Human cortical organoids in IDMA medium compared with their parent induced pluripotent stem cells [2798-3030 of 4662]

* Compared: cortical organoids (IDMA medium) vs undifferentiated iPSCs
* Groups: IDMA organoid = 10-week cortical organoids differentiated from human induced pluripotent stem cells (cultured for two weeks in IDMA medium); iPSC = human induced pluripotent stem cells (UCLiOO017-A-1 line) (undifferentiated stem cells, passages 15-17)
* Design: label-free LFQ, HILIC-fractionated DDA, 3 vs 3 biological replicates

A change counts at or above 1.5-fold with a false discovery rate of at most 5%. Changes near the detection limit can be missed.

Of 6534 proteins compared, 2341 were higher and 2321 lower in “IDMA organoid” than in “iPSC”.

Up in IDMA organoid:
* SAR1B | 3×
* RFK | 3×
* PCYT2 | 3×
* BABAM2 | 3×
* TCEAL2 | 3×
* VCPKMT | 3×
* ERC1 | 3×
* UBE2Q1 | 3×
* ME2 | 3×
* DBNL | 3×
* PI4KA | 3×
* ATP2B3 | 3×
* SUCLA2 | 3×
* NUDT11 | 3×
* LONP2 | 3×
* RABGAP1 | 3×
* CTTNBP2 | 3×
* SLC25A1 | 3×
* LYPLAL1 | 3×
* ARHGEF11 | 2.9×
* NIT1 | 2.9×
* SRP9 | 2.9×
* ABI2 | 2.9×
* GNAI3 | 2.9×
* LIN7A | 2.9×
* FGFBP3 | 2.9×
* ARPC2 | 2.9×
* NUMBL | 2.9×
* PPP2R2D | 2.9×
* USE1 | 2.9×
* PDPK1/PDPK2P | 2.9×
* AASDHPPT | 2.9×
* YWHAZ | 2.9×
* WDR91 | 2.9×
* PITPNM1 | 2.9×
* SLC25A5 | 2.9×
* EXOC8 | 2.9×
* EXOC5 | 2.9×
* DMAC2L | 2.9×
* BPNT1 | 2.9×
* GLOD4 | 2.9×
* PGLS | 2.9×
* GET3 | 2.9×
* BLVRB | 2.9×
* PTPRA | 2.9×
* KHDRBS2 | 2.9×
* SMARCC2 | 2.9×
* TERF2IP | 2.9×
* MRPL53 | 2.9×
* YWHAH | 2.9×
* EXOC1 | 2.9×
* ADD1 | 2.9×
* TPP1 | 2.9×
* PDE6D | 2.9×
* VPS53 | 2.8×
* ABCB6 | 2.8×
* SUGP2 | 2.8×
* PON2 | 2.8×

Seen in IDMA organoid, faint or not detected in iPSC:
* SORCS1 | 3/3 replicates
* OSCP1 | 3/3 replicates
* ADCY5 | 3/3 replicates
* KCNQ2 | 3/3 replicates
* DTX4 | 3/3 replicates
* SH3PXD2A | 3/3 replicates
* GDPD5 | 3/3 replicates
* MDGA2 | 3/3 replicates
* UQCC4 | 3/3 replicates
* FBXL20 | 3/3 replicates
* CHM | 3/3 replicates
* TMEM59L | 3/3 replicates
* FBXL16 | 3/3 replicates
* ATP13A2 | 3/3 replicates
* CLK1 | 3/3 replicates
* ACAP3 | 3/3 replicates
* FPGT | 3/3 replicates
* CHD5 | 3/3 replicates
* FBXW2 | 3/3 replicates
* FRMD5 | 3/3 replicates
* DAB1 | 3/3 replicates
* NETO2 | 3/3 replicates
* ZKSCAN1 | 3/3 replicates
* TFPI | 3/3 replicates
* FCSK | 3/3 replicates
* VKORC1L1 | 3/3 replicates
* ENTPD6 | 3/3 replicates
* PPTC7 | 3/3 replicates
* LIX1L | 3/3 replicates
* PHACTR1 | 3/3 replicates
* MAPK8IP1 | 3/3 replicates
* CDK19 | 3/3 replicates
* CPEB3 | 3/3 replicates
* B3GAT1 | 3/3 replicates
* RNF170 | 3/3 replicates
* RAI1 | 3/3 replicates
* ICA1L | 3/3 replicates
* SNTA1 | 3/3 replicates
* CDIPT | 3/3 replicates
* MYORG | 3/3 replicates
* PKIA | 3/3 replicates
* SNX11 | 3/3 replicates
* UQCC1 | 3/3 replicates
* WDSUB1 | 3/3 replicates
* PCGF2 | 3/3 replicates
* RAB39A | 3/3 replicates
* SOX9 | 3/3 replicates
* SYVN1 | 3/3 replicates
* BBS9 | 3/3 replicates
* TMEM63C | 3/3 replicates
* ZFTA | 3/3 replicates
* VEGFA | 3/3 replicates
* MED30 | 3/3 replicates
* CHKB | 3/3 replicates
* AADAT | 3/3 replicates
* PPP1R12B | 3/3 replicates
* GALNT11 | 3/3 replicates
* C6orf89 | 3/3 replicates
* EFCAB7 | 3/3 replicates

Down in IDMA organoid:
* TLK2 | 3×
* NCBP2 | 3×
* CCNK | 3×
* EIF2S2 | 3×
* NDC1 | 3×
* FAM98A | 3×
* CLPX | 3×
* MAP2K7 | 3×
* RPL23A | 3×
* SIPA1L1 | 3×
* BRD1 | 3×
* ACTL6A | 3×
* GRSF1 | 3×
* ECPAS | 3×
* LSM12 | 3×
* ITGB1 | 3×
* STAT3 | 3×
* ZNF638 | 3×
* STAT1 | 3×
* EIF5B | 3×
* LACTB2 | 3×
* CPSF1 | 3×
* DCUN1D5 | 3×
* CHD4 | 3×
* TMPO | 3×
* WTAP | 3×
* SETD1A | 3×
* PTBP3 | 2.9×
* DHRS11 | 2.9×
* PEX1 | 2.9×
* YJU2 | 2.9×
* TST | 2.9×
* TP53I3 | 2.9×
* TDP2 | 2.9×
* ETF1 | 2.9×
* PRAG1 | 2.9×
* CPSF2 | 2.9×
* EZR | 2.9×
* CTR9 | 2.9×
* HMGB3 | 2.9×
* RRM1 | 2.9×
* RPL38 | 2.9×
* MAGT1 | 2.9×
* RBM3 | 2.9×
* PAF1 | 2.9×
* TPR | 2.9×
* RBBP5 | 2.9×
* RPL4 | 2.9×
* DPH5 | 2.9×
* MTAP | 2.9×
* SF3B1 | 2.9×
* NQO2 | 2.9×
* GTF3C3 | 2.9×
* LIG3 | 2.9×
* ENAH | 2.9×
* POM121 | 2.9×
* RPS8 | 2.9×
* FADS2 | 2.9×

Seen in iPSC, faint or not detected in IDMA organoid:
* BIRC5 | 3/3 replicates
* C1orf52 | 3/3 replicates
* SLBP | 3/3 replicates
* GPBP1L1 | 3/3 replicates
* EHD2 | 3/3 replicates
* MGST1 | 3/3 replicates
* PTER | 3/3 replicates
* SMTN | 3/3 replicates
* CEP76 | 3/3 replicates
* L3MBTL3 | 3/3 replicates
* DNMBP | 3/3 replicates
* ZBTB24 | 3/3 replicates
* SIX5 | 3/3 replicates
* SERPINF1 | 3/3 replicates
* RHBDD1 | 3/3 replicates
* ZFP36L2 | 3/3 replicates
* PELI1 | 3/3 replicates
* OPLAH | 3/3 replicates
* TBC1D16 | 3/3 replicates
* MTERF3 | 3/3 replicates
* TRIM22 | 3/3 replicates
* ENOSF1 | 3/3 replicates
* STON1 | 3/3 replicates
* COL5A2 | 3/3 replicates
* KMT2C | 3/3 replicates
* TOMM5 | 3/3 replicates
* IFT88 | 3/3 replicates
* MGMT | 3/3 replicates
* USP54 | 3/3 replicates
* P3H4 | 3/3 replicates
* ZNF511 | 3/3 replicates
* MZT2A/MZT2B | 3/3 replicates
* AKT1S1 | 3/3 replicates
* SALL3 | 3/3 replicates
* SGO2 | 3/3 replicates
* NAA40 | 3/3 replicates
* SYNJ2 | 3/3 replicates
* BRMS1 | 3/3 replicates
* MRPS28 | 3/3 replicates
* ZNF460 | 3/3 replicates
* ZNF8 | 3/3 replicates
* RPS24 | 3/3 replicates
* EEF1AKMT4 | 3/3 replicates
* ANKRD40 | 3/3 replicates
* ZKSCAN8 | 3/3 replicates
* SKA1 | 3/3 replicates
* GORAB | 3/3 replicates
* TRIM21 | 3/3 replicates
* EPS8L2 | 3/3 replicates
* SESN2 | 3/3 replicates
* NCOA3 | 3/3 replicates
* NFX1 | 3/3 replicates
* KLHDC2 | 3/3 replicates
* MIS12 | 3/3 replicates
* BRWD1 | 3/3 replicates
* TNS3 | 3/3 replicates
* THAP4 | 3/3 replicates
* ARHGAP4 | 3/3 replicates